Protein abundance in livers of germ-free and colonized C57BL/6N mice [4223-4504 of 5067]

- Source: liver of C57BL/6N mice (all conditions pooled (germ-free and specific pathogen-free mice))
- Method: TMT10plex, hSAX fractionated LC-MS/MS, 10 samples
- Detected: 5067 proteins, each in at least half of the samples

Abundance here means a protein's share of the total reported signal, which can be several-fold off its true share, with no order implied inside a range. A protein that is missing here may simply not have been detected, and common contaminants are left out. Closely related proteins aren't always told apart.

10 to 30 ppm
Acyl-coenzyme A amino acid N-acyltransferase 2 (Acnat2) [Q8BGG9]; Adiponectin (Adipoq) [Q60994]; Aftiphilin (Aftph) [Q80WT5]; Alkyldihydroxyacetonephosphate synthase, peroxisomal (Agps) [Q8C0I1]; AI182371 protein (AI182371) [Q505K6]; UDP-N-acetylglucosamine transferase subunit ALG13 (Alg13) [Q9D8C3]; UDP-N-acetylglucosamine transferase subunit ALG14 (Alg14) [Q9D081]; RNA demethylase ALKBH5 (Alkbh5) [Q3TSG4].
Ankyrin repeat domain-containing protein 17 (Ankrd17) [Q99NH0]; Amine oxidase [copper-containing] 3 (Aoc3) [O70423]; ADP-ribosylation factor GTPase-activating protein 3 (Arfgap3) [Q9D8S3]; AT-rich interactive domain-containing protein 4A (Arid4a) [F8VPQ2]; Arf-GAP with SH3 domain, ANK repeat and PH domain-containing protein 2 (Asap2) [Q7SIG6]; Aspartoacylase (Aspa) [Q8R3P0]; Autophagy-related protein 9A (Atg9a) [Q68FE2]; Beta-1,4-glucuronyltransferase 1 (B4gat1) [Q8BWP8].
BAG family molecular chaperone regulator 4 (Bag4) [Q8CI61]; Beta,beta-carotene 15,15'-dioxygenase (Bco1) [Q9JJS6]; S-methylmethionine--homocysteine S-methyltransferase BHMT2 (Bhmt2) [Q91WS4]; Protein bicaudal D homolog 2 (Bicd2) [Q921C5]; BLOC-1-related complex subunit 6 (Borcs6) [Q9D6W8]; BLOC-1-related complex subunit 7 (Borcs7) [Q9CRC6]; Protein BRICK1 (Brk1) [Q91VR8]; Protein BUD31 homolog (Bud31) [Q6PGH1].
Complement C1q subcomponent subunit A (C1qa) [P98086]; Complement C1r subcomponent-like protein (C1rl) [Q3UZ09]; Calcium-binding protein 39-like (Cab39l) [Q9DB16]; Calcium/calmodulin-dependent protein kinase type 1D (Camk1d) [Q8BW96]; Calcium/calmodulin-dependent protein kinase type II subunit delta (Camk2d) [Q6PHZ2]; Soluble calcium-activated nucleotidase 1 (Cant1) [Q8VCF1]; Caspase-1 (Casp1) [P29452]; Core-binding factor subunit beta (Cbfb) [Q08024].
Coiled-coil domain-containing protein 186 (Ccdc186) [Q8C9S4]; Coiled-coil domain-containing protein 50 (Ccdc50) [Q810U5]; CD44 antigen (Cd44) [P15379]; CD81 antigen (Cd81) [P35762]; Cadherin-13 (Cdh13) [Q9WTR5]; Cyclin-dependent kinase 2 (Cdk2) [P97377]; Bile salt-activated lipase (Cel) [Q64285]; Centrosome-associated protein 350 (Cep350) [E9Q309].
Choline/ethanolaminephosphotransferase 1 (Cept1) [Q8BGS7]; Ceramide synthase 6 (Cers6) [Q8C172]; CHCH domain-containing protein (Chchd10) [Q2V056]; Mitochondrial intermembrane space import and assembly protein 40 (Chchd4) [Q8VEA4]; Rab proteins geranylgeranyltransferase component A 1 (Chm) [Q9QXG2]; Inhibitor of nuclear factor kappa-B kinase subunit alpha (Chuk) [Q60680]; Cytosolic iron-sulfur assembly component 2B (Ciao2b) [Q9D187]; Cyclin-dependent kinase 2-interacting protein (Cinp) [Q9D0V8].
Circadian locomoter output cycles protein kaput (Clock) [O08785]; Atypical kinase COQ8B, mitochondrial (Coq8b) [Q566J8]; Carboxypeptidase N catalytic chain (Cpn1) [Q9JJN5]; Cytokine receptor-like factor 3 (Crlf3) [Q9Z2L7]; Di-N-acetylchitobiase (Ctbs) [Q8R242]; CTP synthase 2 (Ctps2) [P70303]; Cathepsin O (Ctso) [Q8BM88]; Drebrin (Dbn1) [Q9QXS6].
Probable ATP-dependent RNA helicase DDX59 (Ddx59) [Q9DBN9]; Deoxyguanosine kinase, mitochondrial (Dguok) [Q9QX60]; Type I iodothyronine deiodinase (Dio1) [Q61153]; Distal membrane-arm assembly complex protein 2 (Dmac2) [Q9D7K5]; DnaJ homolog subfamily B member 14 (Dnajb14) [Q149L6]; DnaJ homolog subfamily C member 10 (Dnajc10) [Q9DC23]; Dedicator of cytokinesis protein 9 (Dock9) [Q8BIK4]; Dermatopontin (Dpt) [Q9QZZ6].
Protein C-mannosyl-transferase DPY19L1 (Dpy19l1) [A6X919]; Dihydropyrimidinase-related protein 3 (Dpysl3) [Q62188]; DNA damage-regulated autophagy modulator protein 2 (Dram2) [Q9CR48]; Dysbindin (Dtnbp1) [Q91WZ8]; Segment polarity protein dishevelled homolog DVL-3 (Dvl3/Dvl1) [Q61062]; Dymeclin (Dym) [Q8CHY3]; Cytoplasmic dynein 1 light intermediate chain 2 (Dync1li2) [Q6PDL0]; EGF-containing fibulin-like extracellular matrix protein 1 (Efemp1) [Q8BPB5].
Mitotic deacetylase associated SANT domain protein (Elmsan1) [E9Q2I4]; Ribosomal RNA small subunit methyltransferase NEP1 (Emg1) [O35130]; Mammalian ependymin-related protein 1 (Epdr1) [Q99M71]; Protein FAM50A (Fam50a/Fam50b) [Q9WV03]; Fat 1 cadherin (Fat1) [F2Z4A3]; Fibulin-2 (Fbln2) [P37889]; FERRY endosomal RAB5 effector complex subunit 3 (Ferry3) [Q91YN0]; Fibronectin type III domain-containing protein 3B (Fndc3b) [Q6NWW9].
Focadhesin (Focad) [A2AKG8]; Protein Fryl (Fryl) [F8VQ05]; GRB2-associated-binding protein 1 (Gab1) [Q9QYY0]; PDZ domain-containing protein GIPC1 (Gipc1) [Q9Z0G0]; Glycosylated lysosomal membrane protein (Glmp) [Q9JHJ3]; Protein Gm14393 (Gm14393) [A2ARW5]; GDP-mannose 4,6 dehydratase (Gmds) [Q8K0C9]; Guanine nucleotide-binding protein G(q) subunit alpha (Gnaq) [P21279].
Golgi reassembly-stacking protein 1 (Gorasp1) [Q91X51]; Neuronal membrane glycoprotein M6-a (Gpm6a) [P35802]; G-protein coupled receptor 182 (Gpr182) [P43142]; G protein pathway suppressor 2 (Gps2) [Q921N8]; Glutathione peroxidase 7 (Gpx7) [Q99LJ6]; H-2 class I histocompatibility antigen, D-37 alpha chain (H2-T23) [P06339]; HMG box-containing protein 1 (Hbp1) [Q8R316]; High mobility group protein B3 (Hmgb3) [O54879].
Hepatocyte nuclear factor 1-alpha (Hnf1a) [P22361]; Histone PARylation factor 1 (Hpf1) [Q8CFE2]; HCLS1-binding protein 3 (Hs1bp3) [Q3TC93]; Heat shock factor-binding protein 1 (Hsbp1) [Q9CQZ1]; Huntingtin (Htt) [P42859]; Insulin-like growth factor-binding protein complex acid labile subunit (Igfals) [P70389]; Interleukin-6 receptor subunit beta (Il6st) [Q00560]; Inhibin beta C chain (Inhbc) [P55104].
Insulin-induced gene 2 protein (Insig2) [Q91WG1]; Integrator complex subunit 1 (Ints1) [Q6P4S8]; Integrator complex subunit 3 (Ints3) [Q7TPD0]; Integrator complex subunit 4 (Ints4) [Q8CIM8]; Integrator complex subunit 9 (Ints9) [Q8K114]; IQ motif and SEC7 domain-containing protein 1 (Iqsec1) [Q8R0S2]; Probable E3 ubiquitin-protein ligase IRF2BPL (Irf2bpl) [Q8K3X4]; Integrin alpha-IIb (Itga2b) [Q9QUM0].
Integrin beta-3 (Itgb3) [O54890]; Kelch-like ECH-associated protein 1 (Keap1) [Q9Z2X8]; KH domain-containing, RNA-binding, signal transduction-associated protein 3 (Khdrbs3) [Q9R226]; Dyslexia-associated protein KIAA0319-like protein (Kiaa0319l) [Q8K135]; Ladinin-1 (Lad1) [P57016]; Ragulator complex protein LAMTOR5 (Lamtor5) [Q9D1L9]; Low density lipoprotein receptor adapter protein 1 (Ldlrap1) [Q8C142]; Lipoyl amidotransferase LIPT1, mitochondrial (Lipt1) [Q8VCM4].
Phosphatidate phosphatase LPIN2 (Lpin2) [Q99PI5]; Volume-regulated anion channel subunit LRRC8A (Lrrc8a) [Q80WG5]; Lysozyme C-2 (Lyz2/Lyz1) [P08905]; E3 ubiquitin-protein transferase MAEA (Maea) [Q4VC33]; Transcription factor MafG (Mafg/Mafk) [O54790]; PDZ domain-containing protein MAGIX (Magix) [Q4KL35]; Methyl-CpG-binding domain protein 2 (Mbd2) [Q9Z2E1]; Cell surface glycoprotein MUC18 (Mcam) [Q8R2Y2].
MAPK regulated corepressor interacting protein 2 (Mcrip2) [Q9CQB2]; Magnesium-dependent phosphatase 1 (Mdp1) [Q9D967]; Lysosomal dipeptide transporter MFSD1 (Mfsd1) [Q9DC37]; Maltase-glucoamylase (Mgam) [B5THE2]; Alpha-1,6-mannosyl-glycoprotein 2-beta-N-acetylglucosaminyltransferase (Mgat2) [Q921V5]; E3 ubiquitin-protein ligase makorin-2 (Mkrn2) [Q9ERV1]; Neprilysin (Mme) [Q61391]; Large ribosomal subunit protein bL17m (Mrpl17) [Q9D8P4].
Large ribosomal subunit protein bL32m (Mrpl32) [Q9DCI9]; Large ribosomal subunit protein bL9m (Mrpl9) [Q99N94]; P67983 SWISS-PROT:P67983 (Bos taurus) Metallothionein-1A (Mt1) [Q3U340]; Methionine synthase (Mtr) [A6H5Y3]; Multivesicular body subunit 12A (Mvb12a) [Q78HU3]; Unconventional myosin-X (Myo10) [F8VQB6]; N-alpha-acetyltransferase 30 (Naa30) [Q8CES0]; N-acetyl-D-glucosamine kinase (Nagk) [Q9QZ08].
NADH dehydrogenase [ubiquinone] 1 alpha subcomplex assembly factor 8 (Ndufaf8) [A2AMZ4]; Adaptin ear-binding coat-associated protein 2 (Necap2) [Q9D1J1]; Nuclear factor of activated T-cells, cytoplasmic 4 (Nfatc4) [Q8K120]; NF-kappa-B inhibitor beta (Nfkbib) [Q60778]; H/ACA ribonucleoprotein complex subunit 2 (Nhp2) [Q9CRB2]; Magnesium transporter NIPA3 (Nipal1/Nipa2) [Q8BMW7]; Nucleolar protein 9 (Nop9) [Q8BMC4]; Nitric oxide synthase-interacting protein (Nosip) [Q9D6T0].
Nucleoporin NUP188 (Nup188) [Q6ZQH8]; Nucleoporin NUP35 (Nup35) [Q8R4R6]; Nuclear pore complex protein Nup85 (Nup85) [Q8R480]; Nuclear valosin-containing protein-like (Nvl) [Q9DBY8]; ADP-ribose glycohydrolase OARD1 (Oard1) [Q8R5F3]; Oncoprotein-induced transcript 3 protein (Oit3) [Q8R4V5]; Protein PAT1 homolog 1 (Patl1) [Q3TC46]; Pre-mRNA cleavage complex 2 protein Pcf11 (Pcf11) [G3X9Z4].
Phosducin-like protein (Pdcl) [Q9DBX2]; Astrocytic phosphoprotein PEA-15 (Pea15) [Q62048]; Peroxisomal membrane protein PEX13 (Pex13) [Q9D0K1]; Peroxisomal targeting signal 2 receptor (Pex7) [P97865]; ATP-dependent 6-phosphofructokinase, platelet type (Pfkp) [Q9WUA3]; PHD finger protein 3 (Phf3) [B2RQG2]; PITH domain-containing protein 1 (Pithd1) [Q8BWR2]; Serine/threonine-protein kinase N1 (Pkn1) [P70268].
85/88 kDa calcium-independent phospholipase A2 (Pla2g6) [P97819]; 1-phosphatidylinositol 4,5-bisphosphate phosphodiesterase gamma-2 (Plcg2) [Q8CIH5]; 5'-3' exonuclease PLD3 (Pld3) [O35405]; Pleckstrin homology domain-containing family O member 2 (Plekho2) [Q8K124]; Plastin-1 (Pls1) [Q3V0K9]; Plexin-C1 (Plxnc1) [Q9QZC2]; DNA-directed RNA polymerases I, II, and III subunit RPABC1 (Polr2e) [Q80UW8]; DNA-directed RNA polymerases I, II, and III subunit RPABC3 (Polr2h) [Q923G2].
Peptidyl-prolyl cis-trans isomerase G (Ppig) [A2AR02]; Nuclear inhibitor of protein phosphatase 1 (Ppp1r8) [Q8R3G1]; Polyglutamine-binding protein 1 (Pqbp1) [Q91VJ5]; Lysosomal Pro-X carboxypeptidase (Prcp) [Q7TMR0]; Protein arginine N-methyltransferase 5 (Prmt5) [Q8CIG8]; Protein arginine N-methyltransferase 9 (Prmt9) [Q3U3W5]; Pre-mRNA-splicing factor 38A (Prpf38a) [Q4FK66]; 26S proteasome non-ATPase regulatory subunit 10 (Psmd10) [Q9Z2X2].
Phosphatidylinositol 3,4,5-trisphosphate 3-phosphatase and dual-specificity protein phosphatase PTEN (Pten) [O08586]; Tyrosine-protein phosphatase non-receptor type 9 (Ptpn9) [O35239]; Bombesin receptor-activated protein C6orf89 homolog (Q99KU6); Sulfhydryl oxidase 1 (Qsox1) [Q8BND5]; R3H domain-containing protein 2 (R3hdm2) [Q80TM6]; RalA-binding protein 1 (Ralbp1) [Q62172]; RAS guanyl-releasing protein 2 (Rasgrp2) [Q9QUG9]; Ribonucleoprotein PTB-binding 1 (Raver1) [Q9CW46].
RB1-inducible coiled-coil protein 1 (Rb1cc1) [Q9ESK9]; MKIAA4015 protein (Rbm6) [O88720]; RNA-binding protein 7 (Rbm7) [Q9CQT2]; Rabenosyn-5 (Rbsn) [Q80Y56]; CapZ-interacting protein (Rcsd1) [Q3UZA1]; Ras and Rab interactor 3 (Rin3) [P59729]; Serine/threonine-protein kinase RIO1 (Riok1) [Q922Q2]; Serine/threonine-protein kinase RIO3 (Riok3) [Q9DBU3].
Regulator of MON1-CCZ1 complex (Rmc1) [Q8VC42]; E3 ubiquitin-protein ligase RNF126 (Rnf126) [Q91YL2]; Retinitis pigmentosa 1-like 1 protein (Rp1l1) [Q8CGM2]; Replication protein A 32 kDa subunit (Rpa2) [Q62193]; Ras-related GTP-binding protein A (Rraga/Rragb) [Q80X95]; RNA polymerase-associated protein RTF1 homolog (Rtf1) [A2AQ19]; Replication termination factor 2 (Rtf2) [Q99K95]; DNA-binding protein SATB2 (Satb2) [Q8VI24].
SR-related and CTD-associated factor 4 (Scaf4) [Q7TSH6]; SR-related and CTD-associated factor 8 (Scaf8) [Q6DID3]; Secretory carrier-associated membrane protein 2 (Scamp2) [Q9ERN0]; Succinate dehydrogenase assembly factor 3, mitochondrial (Sdhaf3) [Q8BQU3]; Protein transport protein Sec61 subunit gamma (Sec61g) [P60060]; Selenocysteine insertion sequence-binding protein 2-like (Secisbp2l) [Q6A098]; Nucleoporin SEH1 (Seh1l) [Q8R2U0]; Septin-6 (Septin6) [Q9R1T4].
Protein Shroom1 (Shroom1) [Q5SX79]; SID1 transmembrane family member 2 (Sidt2) [Q8CIF6]; Solute carrier family 25 member 16 (Slc25a16) [Q8C0K5]; Solute carrier family 25 member 32 (Slc25a32) [Q8BMG8]; Proton-coupled zinc antiporter SLC30A5 (Slc30a5) [Q8R4H9]; CMP-sialic acid transporter (Slc35a1) [Q61420]; Large neutral amino acids transporter small subunit 3 (Slc43a1) [Q8BSM7]; Pre-mRNA-splicing factor SLU7 (Slu7) [Q8BHJ9].
Mothers against decapentaplegic homolog 2 (Smad2) [Q62432]; Serine/threonine-protein kinase SMG1 (Smg1) [Q8BKX6]; Cyclic GMP-AMP phosphodiesterase SMPDL3A (Smpdl3a) [P70158]; SNARE-associated protein Snapin (Snapin) [Q9Z266]; Transcription factor Sp3 (Sp3) [O70494]; Sterol regulatory element-binding protein 1 (Srebf1) [Q9WTN3]; Splicing regulatory glutamine/lysine-rich protein 1 (Srek1) [Q8BZX4]; Protein SREK1IP1 (Srek1ip1) [Q4V9W2].
Striatin-interacting protein 1 (Strip1) [Q8C079]; Syntaxin-binding protein 5 (Stxbp5) [Q8K400]; Inactive C-alpha-formylglycine-generating enzyme 2 (Sumf2) [Q8BPG6]; Transcription initiation factor TFIID subunit 6 (Taf6) [Q62311]; Transcription initiation factor TFIID subunit 9 (Taf9/Taf9b) [Q8VI33]; Phosphatidate cytidylyltransferase, mitochondrial (Tamm41) [Q3TUH1]; Serine/threonine-protein kinase TAO1 (Taok1) [Q5F2E8]; Tapasin-related protein (Tapbpl) [Q8VD31].
TBC1 domain family member 5 (Tbc1d5) [Q80XQ2]; Testis development-related protein (Tdrp) [Q8C5P7]; Testis-expressed protein 264 homolog (Tex264) [E9Q137]; Transcription factor EB (Tfeb) [Q9R210]; Nucleolysin TIAR (Tial1) [P70318]; Fructose-2,6-bisphosphatase TIGAR (Tigar) [Q8BZA9]; Mitochondrial import inner membrane translocase subunit Tim29 (Timm29) [Q8BGX2]; Toll-like receptor 3 (Tlr3) [Q99MB1].
Transmembrane emp24 domain-containing protein 1 (Tmed1) [Q3V009]; Transmembrane protein 11, mitochondrial (Tmem11) [Q8BK08]; Transmembrane protein 87A (Tmem87a) [Q8BXN9]; TOM1-like protein 2 (Tom1l2) [Q5SRX1]; Tumor necrosis factor receptor type 1-associated DEATH domain protein (Tradd) [Q3U0V2]; Trafficking protein particle complex subunit 13 (Trappc13) [Q3TIR1]; E3 ubiquitin-protein ligase TRIM34A (Trim34a/Trim34b) [Q99PP6]; Tetratricopeptide repeat protein 33 (Ttc33) [Q9D6K7].
Thioredoxin-like protein 4A (Txnl4a) [P83877]; Ubiquitin-associated domain-containing protein 1 (Ubac1) [Q8VDI7]; Ubiquitin-protein ligase E3C (Ube3c) [Q80U95]; Ubiquitin domain-containing protein UBFD1 (Ubfd1) [Q78JW9]; Uridine-cytidine kinase 1 (Uck1) [P52623]; Protein unc-119 homolog B (Unc119b) [Q8C4B4]; U3 small nucleolar RNA-associated protein 14 homolog A (Utp14a) [Q640M1]; Vascular cell adhesion protein 1 (Vcam1) [P29533].
Vacuole membrane protein 1 (Vmp1) [Q99KU0]; Vacuolar protein sorting-associated protein 16 homolog (Vps16) [Q920Q4]; Vacuolar protein sorting-associated protein 33A (Vps33a) [Q9D2N9]; Vacuolar protein sorting-associated protein 8 homolog (Vps8) [Q0P5W1]; WD repeat-containing protein 13 (Wdr13) [Q91V09]; WD repeat-containing protein 75 (Wdr75) [Q3U821]; Wolframin (Wfs1) [P56695]; WAS/WASL-interacting protein family member 1 (Wipf1) [Q8K1I7].
WAS/WASL-interacting protein family member 3 (Wipf3) [P0C7L0]; ATPase WRNIP1 (Wrnip1) [Q91XU0]; Zinc finger CCCH domain-containing protein 4 (Zc3h4) [Q6ZPZ3]; AN1-type zinc finger protein 1 (Zfand1) [Q8BFR6]; Abscission/NoCut checkpoint regulator (Zfyve19) [Q9DAZ9]; Zinc finger protein 330 (Znf330) [Q922H9]; E3 ubiquitin-protein ligase ZNRF2 (Znrf2) [Q71FD5]; U2 small nuclear ribonucleoprotein auxiliary factor 35 kDa subunit-related protein 2-like (Zrsr2-ps1) [Q64707].
Zinc finger and SCAN domain-containing protein 21 (Zscan21) [Q07231]; Zinc finger and SCAN domain-containing protein 26 (Zscan26) [Q5RJ54].